Microtubule-associated protein 1 light chain 3 alpha (Map1lc3a), Mus musculus [Q91VR7]

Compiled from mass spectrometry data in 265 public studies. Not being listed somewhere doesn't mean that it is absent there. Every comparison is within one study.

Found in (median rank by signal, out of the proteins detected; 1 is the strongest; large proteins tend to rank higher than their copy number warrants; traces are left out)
hippocampal neurons	rank 280 of 7300 (2 studies, 110 to 460)
hippocampal CA pyramidal cell layer	rank 240 of 3800 (1 study)
dentate gyrus granule cell layer	rank 300 of 3700 (1 study)
brainstem	rank 390 of 5000 (2 studies, 200 to 580)
hippocampal graft (Homo sapiens with Mus musculus)	rank 540 of 7600 (1 study)
corpus callosum	rank 450 of 5100 (2 studies, 420 to 470)
cortical neurons	rank 490 of 4700 (7 studies, 110 to 2600)
hypothalamus	rank 470 of 3900 (7 studies, 140 to 920)
primary neurons	rank 530 of 5000 (2 studies)
spinal cord	rank 440 of 3300 (5 studies, 200 to 570)
pancreatic cancer cells	rank 720 of 7100 (1 study)
medial prefrontal cortex	rank 460 of 2400 (1 study)
cerebral cortex	rank 670 of 4400 (12 studies, middle half 410 to 1100)
visceral adipose tissue	rank 950 of 8700 (1 study)
subcutaneous adipose tissue	rank 960 of 8700 (1 study)
motor cortex	rank 470 of 2100 (1 study)
neocortex	rank 780 of 5100 (1 study)
striatum	rank 790 of 4700 (9 studies, middle half 420 to 960)
cerebellum	rank 890 of 5700 (8 studies, middle half 550 to 1300)
frontal cortex	rank 800 of 4200 (3 studies, 410 to 810)
cortex	rank 900 of 5400 (2 studies, 850 to 950)
ovary	rank 1100 of 7900 (1 study)
C2C12 myotubes	rank 900 of 4700 (2 studies, 690 to 1100)
late 2-cell embryo	rank 970 of 5200 (2 studies, 900 to 1000)
circle of Willis	rank 850 of 4000 (1 study)
ventral mesencephalon	rank 520 of 1500 (1 study)
hippocampus	rank 880 of 4100 (35 studies, middle half 620 to 1300)
medial forebrain bundle	rank 540 of 1500 (1 study)
ventral tegmental area	rank 820 of 3200 (1 study)
embryonic cerebral cortex	rank 1100 of 6200 (2 studies, 880 to 1400)
caudate putamen	rank 560 of 1500 (1 study)
neural retina	rank 1200 of 6200 (2 studies, 970 to 1400)
hippocampal slice culture	rank 650 of 1800 (1 study)
adipose tissue	rank 1200 of 6500 (1 study)
cortico-hippocampal neurons	rank 990 of 3800 (1 study)
sciatic nerve	rank 1200 of 5500 (2 studies, 700 to 1700)
astrocytes	rank 1400 of 6800 (2 studies, 530 to 2200)
brain	rank 1100 of 4400 (38 studies, middle half 610 to 1900)
cone photoreceptors	rank 580 of 1100 (1 study)
GT1-7 cells	rank 1100 of 3700 (1 study)
nucleus accumbens	rank 740 of 1600 (2 studies, 560 to 920)
muscle-tendon junction	rank 1100 of 3400 (1 study)
late 1-cell embryo	rank 1500 of 5200 (2 studies, 1400 to 1500)
retina	rank 1400 of 4500 (11 studies, middle half 860 to 1700)
olfactory bulb	rank 1500 of 5200 (2 studies, 650 to 2300)
cortical cultures (Mus musculus with Human alphaherpesvirus 1)	rank 1300 of 4100 (1 study)
granulosa cells	rank 1200 of 3200 (1 study)
small cell lung cancer cells	rank 1600 of 5700 (1 study)
embryonic fibroblasts	rank 1700 of 6800 (10 studies, middle half 980 to 3000)
colon	rank 1900 of 7500 (3 studies, 890 to 2400)
kidney glomerulus	rank 2000 of 8800 (1 study)
cortical cultures	rank 1400 of 4200 (1 study)
rod photoreceptors	rank 710 of 1100 (1 study)
cardiomyocytes	rank 1700 of 5800 (2 studies, 1600 to 1900)
MII oocytes	rank 1600 of 5200 (2 studies, 1400 to 1900)
suprachiasmatic nucleus	rank 900 of 1500 (1 study)
aorta	rank 1700 of 4400 (3 studies, 1600 to 3400)
skeletal muscle	rank 1600 of 3500 (4 studies, 1300 to 1700)
cultured microglia	rank 2200 of 7000 (1 study)
brown adipose tissue	rank 2300 of 7000 (2 studies, 1200 to 3300)
gastrocnemius muscle	rank 1900 of 4700 (2 studies, 1800 to 2000)
forebrain	rank 1900 of 4700 (2 studies, 500 to 3300)
quadriceps muscle	rank 1800 of 4200 (2 studies, 1700 to 1900)
cultured hippocampal neurons	rank 1900 of 4400 (1 study)
BV-2 cells	rank 2600 of 8100 (1 study)
neuroblastoma tumor	rank 2600 of 8200 (2 studies, 2200 to 3000)
thalamus	rank 2100 of 5200 (2 studies, 540 to 3600)
tibialis anterior muscle	rank 1300 of 2000 (1 study)
left ventricle	rank 2000 of 4900 (3 studies, 1000 to 2500)
oocytes	rank 1800 of 3800 (2 studies, 1500 to 2200)
lung adenocarcinoma cells	rank 2200 of 5500 (1 study)
microglia	rank 2600 of 7000 (3 studies, 2500 to 2800)
prefrontal cortex	rank 2300 of 5500 (2 studies, 1600 to 2900)
round spermatids	rank 2300 of 5200 (1 study)
left atrium	rank 2300 of 5300 (2 studies)
heart	rank 2200 of 4800 (11 studies, middle half 1600 to 2600)
right atrium	rank 2400 of 5500 (2 studies, 2200 to 2500)
peripheral nerve	rank 1800 of 2900 (1 study)
tendon	rank 2000 of 3600 (1 study)
testis	rank 3100 of 8400 (3 studies, 1600 to 7000)
intestine	rank 2700 of 6200 (2 studies, 2400 to 2900)
cortical neurons (Mus musculus with West Nile virus)	rank 2400 of 4800 (1 study)
right ventricle	rank 2500 of 4900 (2 studies, 2400 to 2700)
kidney	rank 3300 of 8100 (2 studies, 1900 to 4700)
Neuro-2a cells	rank 3200 of 7200 (2 studies, 1600 to 4700)
dentate gyrus	rank 2300 of 3800 (2 studies, 1900 to 2700)
neural progenitor cells	rank 2700 of 4600 (2 studies, 1100 to 4200)
heart left ventricle	rank 2700 of 4700 (2 studies, 2600 to 2800)
dorsal root ganglion	rank 3200 of 6600 (2 studies, 2700 to 3600)
epididymal white adipose tissue	rank 2700 of 4800 (3 studies, 2300 to 3000)
pancreatic islets	rank 4100 of 8500 (2 studies, 3000 to 5300)
liver	rank 4200 of 8600 (7 studies, 3000 to 5600)
lung	rank 4300 of 9100 (3 studies, 2000 to 5400)
lung tumor	rank 3100 of 4400 (1 study)
thoracic aorta	rank 4400 of 7900 (1 study)
cortical astrocytes	rank 4000 of 6500 (1 study)
stomach	rank 4500 of 8000 (2 studies, 4100 to 4900)
mIMCD3 cells	rank 3700 of 5400 (1 study)
NSC-34 cells	rank 4300 of 6300 (1 study)
lung fibroblasts	rank 4600 of 7100 (1 study)
intestinal epithelial cells	rank 4800 of 7300 (1 study)
anterior presomitic mesoderm	rank 4900 of 7500 (1 study)
posterior presomitic mesoderm	rank 5000 of 7400 (1 study)

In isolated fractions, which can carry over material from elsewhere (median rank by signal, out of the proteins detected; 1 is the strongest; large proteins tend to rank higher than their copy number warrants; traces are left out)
cortical neuron neurites, neurites	rank 60 of 4500 (1 study)
cerebral cortex, cytosol	rank 110 of 8200 (1 study)
hippocampus, cytosol	rank 130 of 7800 (1 study)
cortical neuron soma, soma	rank 110 of 5800 (1 study)
cerebral cortex, synaptosomes	rank 250 of 8100 (1 study)
cortical neurons, membranes	rank 130 of 1900 (1 study)
hippocampus, soluble fraction	rank 160 of 1500 (1 study)
striatum, synaptosomes	rank 400 of 7800 (1 study)
hippocampus, synaptosomes	rank 610 of 6600 (2 studies, 300 to 920)
cerebral cortex, synaptic fraction	rank 340 of 1700 (1 study)
frontal cortex, synaptosomes	rank 470 of 3000 (1 study)
cortical neurons, axons	rank 300 of 1100 (1 study)
inferior colliculus, synaptosome-enriched P2 fraction	rank 640 of 4700 (1 study)
cortical cultures, culture medium (Mus musculus with Human alphaherpesvirus 1)	rank 670 of 2600 (1 study)
brain, extracellular vesicles	rank 830 of 3700 (1 study)
cerebral cortex, synaptoneurosomes	rank 1300 of 8600 (1 study)
synaptosomes	rank 860 of 3000 (1 study)
brain microvessels, microvascular fragments	rank 1700 of 9100 (1 study)
brain and spinal cord, myelin	rank 1300 of 4400 (1 study)
bone marrow, membranes	rank 2600 of 8900 (1 study)

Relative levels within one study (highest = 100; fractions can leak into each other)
brain 100, liver 17, kidney 15
4-cell embryo 100, morula 94, 8-cell embryo 85, blastocyst 75, down to MII oocytes 24
brain 100, liver 22, kidney 21
dorsal spinal cord 100, paw skin 67, sciatic nerve 66, dorsal root ganglion 31
fractions of neural stem cells: cytosol 100, whole 41, nucleus 22
olfactory bulb 100, frontal cortex 82, hippocampus 80, striatum 78, down to cerebellum 44

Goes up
120 h vs 0 h — mouse embryonic stem cell-derived gastruloids — quantified only in 120 h (n=3)
heterozygous Chchd10 mutant knock-in vs wild type — heart tissue of mice — 1.7× (n=4)
Rbm20-R636Q homozygous (DCM) vs wild type, both given PBS — hearts of mice — 1.7× (n=4)
Rbm20 knockout vs wild type — NP-40 soluble fraction of left ventricles of 14-17 week old mice — 2.6× (n=4)
6-AN/Cys@ZIF-8 (24 h) vs untreated — mouse Hepa1-6 hepatoma cells — 2.6× (n=4)
Foxn1 overexpression vs GFP control, both in normoxia — cultured mouse keratinocytes co-cultured with dermal fibroblasts — 2.8×
Foxn1 overexpression vs GFP control, both in hypoxia — cultured mouse keratinocytes co-cultured with dermal fibroblasts — 2.8×
late 2-cell embryo vs late 1-cell embryo — mouse oocytes and preimplantation embryos — 1.7× (n=3)
Slc6a6 (TauT) knockout vs wild type — Lin-negative leukemia stem cells sorted from spleens of leukemic mice — 1.5× (n=5)
hepatocyte-specific Atg7 knockout vs control — cytoplasmic fraction of livers from 3-month-old C57BL/6 mice — 60×
hepatocyte Atg7 knockout with p62 S351A vs control — cytoplasmic fraction of livers from 3-month-old C57BL/6 mice — 42×
hepatocyte Atg7 knockout with p62 T352A vs control — cytoplasmic fraction of livers from 3-month-old C57BL/6 mice — 35×
day 21 vs day 7 of osteogenic differentiation — matrix vesicles isolated from extracellular matrix of MC3T3-E1 mouse osteoblast cultures — 2.3× (n=3)
valinomycin vs vehicle — mouse NIH-3T3 fibroblasts — quantified only in Valinomycin (n=3)
postnatal day 5 vs day 2 — oocytes isolated from mouse ovaries — 11× (n=6)
postnatal day 15 vs day 10 — oocytes isolated from mouse ovaries — 1.7× (n=6)

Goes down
treated vs untreated — ileum of mice — 1.9× (n=8)

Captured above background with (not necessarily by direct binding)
anti-RBM5 rabbit antibody pull-down vs no-antibody control, wild type — brain tissue of wild-type and R6/2 Huntington's disease model mice, co-immunoprecipitation — 3.5× (n=4)
FAM134B1/FAM134B2 complex pull-down vs uninduced control — BiCAP GFP-trap pull-downs of FAM134B1-Venus fragment complexes from C2C12 myotubes — quantified only in Myotube B1/B2 dox (n=4)
AP-2α pull-down vs control IgG — anti-AP-2α pull-downs from embryonic mouse telencephalon (cortex) lysates vs anti-IgG pull-downs from embryonic mouse telencephalon (cortex) lysates — quantified only in AP-2α pull-down (n=5)
ATG7(1) pull-down vs empty vector pull-down — anti-FLAG pull-downs from Atg7 knockout mouse embryonic fibroblasts — quantified only in ATG7(1) bait (n=3)
LysoTag lysosome IP vs mock IP — anti-HA pull-downs from homozygous VPS35 D620N knock-in mouse embryonic fibroblasts — 5.4× (n=6)
TMEM192-3xHA anti-HA LysoIP vs untagged background, cells without human APOE — anti-HA lysosome immunoprecipitates from mouse Neuro-2a neuroblastoma cells — 7.3× (n=3)
TMEM192-3xHA anti-HA LysoIP vs untagged background, cells expressing human APOE3 — anti-HA lysosome immunoprecipitates from mouse Neuro-2a neuroblastoma cells — 13× (n=3)
TMEM192-3xHA anti-HA LysoIP vs untagged background, cells expressing human APOE4 — anti-HA lysosome immunoprecipitates from mouse Neuro-2a neuroblastoma cells — 8.6× (n=3)

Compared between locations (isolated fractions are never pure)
cerebellum vs frontal cortex — Mus musculus — 1.7× lower (n=8)
dorsal spinal cord vs dorsal root ganglia — Mus musculus — 3.1× higher (n=6)
kidney vs brain — Mus musculus — 6.7× lower (n=2)
kidney vs brain — Mus musculus — 4.7× lower (n=2)
liver vs brain — Mus musculus — 6× lower (n=2)
liver vs brain — Mus musculus — 4.6× lower (n=2)
nucleus vs whole cell input — mouse neural stem cells — 1.8× lower (n=4)
nucleus vs cytosol — mouse neural stem cells — 4.7× lower (n=4)
tendon vs muscle-tendon junction — soleus muscle of mice, dissected into parts — 2.3× lower (n=4)